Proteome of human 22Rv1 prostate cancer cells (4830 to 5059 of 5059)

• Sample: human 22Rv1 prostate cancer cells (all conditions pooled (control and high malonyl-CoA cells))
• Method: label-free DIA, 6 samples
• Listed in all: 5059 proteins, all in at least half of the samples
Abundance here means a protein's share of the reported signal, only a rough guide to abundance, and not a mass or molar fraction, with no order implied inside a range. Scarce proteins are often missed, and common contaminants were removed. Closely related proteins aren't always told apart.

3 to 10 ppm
Gene name	Protein name
AARSD1	Alanyl-tRNA editing protein Aarsd1
ADD1	Alpha-adducin
ALAD	Delta-aminolevulinic acid dehydratase
AMDHD1	Probable imidazolonepropionase
AMDHD2	N-acetylglucosamine-6-phosphate deacetylase
AP1S2	AP-1 complex subunit sigma-2
ARID1B	AT-rich interactive domain-containing protein 1B
C3	Complement C3
CCDC85C	Coiled-coil domain-containing protein 85C
CCDC9	Coiled-coil domain-containing protein 9
FBXO4	F-box only protein 4
FN1	Fibronectin
GATB	Glutamyl-tRNA(Gln) amidotransferase subunit B, mitochondrial
GPC1	Glypican-1
HDAC4	Histone deacetylase 4
HOXC11	Homeobox protein Hox-C11
KIF18A	Kinesin-like protein KIF18A
KLHL7	Kelch-like protein 7
LTBR	Tumor necrosis factor receptor superfamily member 3
MGA	MAX gene-associated protein
MYD88	Myeloid differentiation primary response protein MyD88
NEU3	Sialidase-3
NKTR	NK-tumor recognition protein
NUBPL	Iron-sulfur cluster transfer protein NUBPL
NUDCD3	NudC domain-containing protein 3
NUP42	Nucleoporin NUP42
OCRL	Inositol polyphosphate 5-phosphatase OCRL
PISD	Phosphatidylserine decarboxylase proenzyme, mitochondrial
PLEK2	Pleckstrin-2
PROSER2	Proline and serine-rich protein 2
PTGR2	Prostaglandin reductase 2
SEMA3B	Semaphorin-3B
SFR1	Swi5-dependent recombination DNA repair protein 1 homolog
SMPD2	Sphingomyelin phosphodiesterase 2
SP100	Nuclear autoantigen Sp-100
STON2	Stonin-2
SUPT7L	STAGA complex 65 subunit gamma
TBC1D9B	TBC1 domain family member 9B
TRIML2	Probable E3 ubiquitin-protein ligase TRIML2
UBAP1	Ubiquitin-associated protein 1
UBASH3B	Ubiquitin-associated and SH3 domain-containing protein B
VARS2	Valine--tRNA ligase, mitochondrial
VPS36	Vacuolar protein-sorting-associated protein 36
WDR41	WD repeat-containing protein 41
ZNF451	E3 SUMO-protein ligase ZNF451

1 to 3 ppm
Symbol	Protein name
ABCC2	ATP-binding cassette sub-family C member 2
ADAM17	Disintegrin and metalloproteinase domain-containing protein 17
AFTPH	Aftiphilin
ALKBH1	Nucleic acid dioxygenase ALKBH1
ANKRD11	Ankyrin repeat domain-containing protein 11
ANKRD52	Serine/threonine-protein phosphatase 6 regulatory ankyrin repeat subunit C
ARHGAP10	Rho GTPase-activating protein 10
ARHGEF17	Rho guanine nucleotide exchange factor 17
ARHGEF28	Rho guanine nucleotide exchange factor 28
ATE1	Arginyl-tRNA--protein transferase 1
ATN1	Atrophin-1
ATP6V0D2	V-type proton ATPase subunit d 2
BRMS1	Breast cancer metastasis-suppressor 1
CALCOCO1	Calcium-binding and coiled-coil domain-containing protein 1
CENPT	Centromere protein T
CEP152	Centrosomal protein of 152 kDa
CGAS	Cyclic GMP-AMP synthase
CHEK2	Serine/threonine-protein kinase Chk2
CHMP7	Charged multivesicular body protein 7
CHPF2	Chondroitin sulfate glucuronyltransferase
CHST14	Carbohydrate sulfotransferase 14
CHST3	Carbohydrate sulfotransferase 3
CLIP2	CAP-Gly domain-containing linker protein 2
CTDSP1/CTDSPL	Carboxy-terminal domain RNA polymerase II polypeptide A small phosphatase 1
CTIF	CBP80/20-dependent translation initiation factor
CTNNAL1	Alpha-catulin
DCAF16	DDB1- and CUL4-associated factor 16
DDX59	Probable ATP-dependent RNA helicase DDX59
DHX32	Putative pre-mRNA-splicing factor ATP-dependent RNA helicase DHX32
DOCK6	Dedicator of cytokinesis protein 6
DTX3L	E3 ubiquitin-protein ligase DTX3L
EAF1	ELL-associated factor 1
ELMO3	Engulfment and cell motility protein 3
EXOG	Nuclease EXOG, mitochondrial
FAR1	Fatty acyl-CoA reductase 1
FBXL12	F-box/LRR-repeat protein 12
FBXO11	F-box only protein 11
FBXO28	F-box only protein 28
FBXO45	F-box/SPRY domain-containing protein 1
FBXO6	F-box only protein 6
FBXW9	F-box/WD repeat-containing protein 9
FRMD8	FERM domain-containing protein 8
FSTL4	Follistatin-related protein 4
GABARAPL2	Gamma-aminobutyric acid receptor-associated protein-like 2
GAK	Cyclin-G-associated kinase
GDAP2	Ganglioside-induced differentiation-associated protein 2
GLB1L2	Beta-galactosidase-1-like protein 2
GMEB2	Glucocorticoid modulatory element-binding protein 2
GNAQ	Guanine nucleotide-binding protein G(q) subunit alpha
GPRC5C	G-protein coupled receptor family C group 5 member C
GRB7	Growth factor receptor-bound protein 7
GTPBP3	5-taurinomethyluridine-[tRNA] synthase subunit GTPB3, mitochondrial
GTSE1	G2 and S phase-expressed protein 1
HAUS7	HAUS augmin-like complex subunit 7
HOMER3	Homer protein homolog 3
HSPA12A	Heat shock 70 kDa protein 12A
ICE1	Little elongation complex subunit 1
IGF1R	Insulin-like growth factor 1 receptor
INO80C	INO80 complex subunit C
INTS5	Integrator complex subunit 5
IREB2	Iron-responsive element-binding protein 2
IRGQ	Immunity-related GTPase family Q protein
ITSN2	Intersectin-2
JMJD7	Bifunctional peptidase and (3S)-lysyl hydroxylase JMJD7
KANSL2	KAT8 regulatory NSL complex subunit 2
KAT14	Cysteine-rich protein 2-binding protein
KDM3A	Lysine-specific demethylase 3A
KDM5A	Lysine-specific demethylase 5A
KIAA0319L	Dyslexia-associated protein KIAA0319-like protein
KLHDC4	Kelch domain-containing protein 4
LIG4	DNA ligase 4
LIX1L	LIX1-like protein
LRRC45	Leucine-rich repeat-containing protein 45
MAP3K7	Mitogen-activated protein kinase kinase kinase 7
MAPK9	Mitogen-activated protein kinase 9
MELTF	Melanotransferrin
MET	Hepatocyte growth factor receptor
MFSD5	Molybdate-anion transporter
MICALL1	MICAL-like protein 1
MKRN2	E3 ubiquitin-protein ligase makorin-2
MLLT3	Protein AF-9
MOSPD1	Motile sperm domain-containing protein 1
MRGBP	MRG/MORF4L-binding protein
MRM2	rRNA methyltransferase 2, mitochondrial
MRPL23	Large ribosomal subunit protein uL23m
MRPL54	Large ribosomal subunit protein mL54
MSRB3	Methionine-R-sulfoxide reductase B3
NBEAL2	Neurobeachin-like protein 2
NCOA3	Nuclear receptor coactivator 3
NCOA7	Nuclear receptor coactivator 7
NEMP1	Nuclear envelope integral membrane protein 1
NF2	Merlin
NPR1	Atrial natriuretic peptide receptor 1
NR4A3	Nuclear receptor subfamily 4 group A member 3
OFD1	Centriole and centriolar satellite protein OFD1
PCGF5	Polycomb group RING finger protein 5
PDCL	Phosducin-like protein
PHF2	Lysine-specific demethylase PHF2
PHLDB1/PHLDB3	Pleckstrin homology-like domain family B member 1
PHRF1	PHD and RING finger domain-containing protein 1
PIK3R2	Phosphatidylinositol 3-kinase regulatory subunit beta
PKNOX1	Homeobox protein PKNOX1
PLCL2	Inactive phospholipase C-like protein 2
PLEKHF2	Pleckstrin homology domain-containing family F member 2
POLR1H	DNA-directed RNA polymerase I subunit RPA12
PPP4R1	Serine/threonine-protein phosphatase 4 regulatory subunit 1
PRUNE1	Exopolyphosphatase PRUNE1
PTPN9	Tyrosine-protein phosphatase non-receptor type 9
PYROXD1	Pyridine nucleotide-disulfide oxidoreductase domain-containing protein 1
RAB3IL1	Guanine nucleotide exchange factor for Rab-3A
RAB6C/RAB6D	Ras-related protein Rab-6C
RALGAPB	Ral GTPase-activating protein subunit beta
RAP1GAP	Rap1 GTPase-activating protein 1
RASA3	Ras GTPase-activating protein 3
RBM47	RNA-binding protein 47
RCE1	CAAX prenyl protease 2
RETREG3	Reticulophagy regulator 3
RFWD3	E3 ubiquitin-protein ligase RFWD3
RILPL1	RILP-like protein 1
RINT1	RAD50-interacting protein 1
RMI1	RecQ-mediated genome instability protein 1
RNF168	E3 ubiquitin-protein ligase RNF168
RNF25	E3 ubiquitin-protein ligase RNF25
RSPRY1	RING finger and SPRY domain-containing protein 1
SEC11C	Signal peptidase complex catalytic subunit SEC11C
SERINC1	Serine incorporator 1
SLAIN2	SLAIN motif-containing protein 2
SLC16A7	Monocarboxylate transporter 2
SLC25A40	Mitochondrial glutathione transporter SLC25A40
SLC27A1	Long-chain fatty acid transport protein 1
SLC38A10	Solute carrier family 38 member 10
SLC7A1	High affinity cationic amino acid transporter 1
SMARCAL1	SWI/SNF-related matrix-associated actin-dependent regulator of chromatin subfamily A-like protein 1
SNAPC1	snRNA-activating protein complex subunit 1
SNRNP27	U4/U6.U5 small nuclear ribonucleoprotein 27 kDa protein
SPAG1	Sperm-associated antigen 1
SPICE1	Spindle and centriole-associated protein 1
SRXN1	Sulfiredoxin-1
TAB1	TGF-beta-activated kinase 1 and MAP3K7-binding protein 1
TACSTD2	Tumor-associated calcium signal transducer 2
TAF7	Transcription initiation factor TFIID subunit 7
TBC1D23	TBC1 domain family member 23
TBX1/TBX10	T-box transcription factor TBX1
TMCO3	Transmembrane and coiled-coil domain-containing protein 3
TMEM267	Transmembrane protein 267
TMEM38A	Trimeric intracellular cation channel type A
TMX2	Thioredoxin-related transmembrane protein 2
TNFRSF10A	Tumor necrosis factor receptor superfamily member 10A
TRAF4	TNF receptor-associated factor 4
TRAPPC9	Trafficking protein particle complex subunit 9
TRIAP1	TP53-regulated inhibitor of apoptosis 1
TTC7A	Tetratricopeptide repeat protein 7A
TUBGCP6	Gamma-tubulin complex component 6
UBR2	E3 ubiquitin-protein ligase UBR2
UGGT2	UDP-glucose:glycoprotein glucosyltransferase 2
UPP1	Uridine phosphorylase 1
VPS52	Vacuolar protein sorting-associated protein 52 homolog
WDR45	WD repeat domain phosphoinositide-interacting protein 4
WDR62	WD repeat-containing protein 62
WRN	Bifunctional 3'-5' exonuclease/ATP-dependent helicase WRN
ZBTB1	Zinc finger and BTB domain-containing protein 1
ZBTB14	Zinc finger and BTB domain-containing protein 14
ZBTB38	Zinc finger and BTB domain-containing protein 38
ZDHHC13	Palmitoyltransferase ZDHHC13
ZKSCAN7	Zinc finger protein with KRAB and SCAN domains 7
ZMYM1	Zinc finger MYM-type protein 1
ZNF460	Zinc finger protein 460
ZNF532	Zinc finger protein 532
ZNF556	Zinc finger protein 556
ZNF579	Zinc finger protein 579
ZNF644	Zinc finger protein 644
ZNF691	Zinc finger protein 691
ZWILCH	Protein zwilch homolog
ZWINT	Outer kinetochore KNL1 complex subunit ZWINT

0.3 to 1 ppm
Gene	Name
AGPAT2	1-acyl-sn-glycerol-3-phosphate acyltransferase beta
ARHGAP5	Rho GTPase-activating protein 5
NDST1	Bifunctional heparan sulfate N-deacetylase/N-sulfotransferase 1
NR4A1	Nuclear receptor subfamily 4immunitygroup A member 1
RMDN2	Regulator of microtubule dynamics protein 2
TMEM126B	Complex I assembly factor TMEM126B, mitochondrial
VLDLR	Very low-density lipoprotein receptor
WASHC3	WASH complex subunit 3

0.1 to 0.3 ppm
Gene	Protein name
PYGM	Glycogen phosphorylase, muscle form
RARG	Retinoic acid receptor gamma
SS18L1	Calcium-responsive transactivator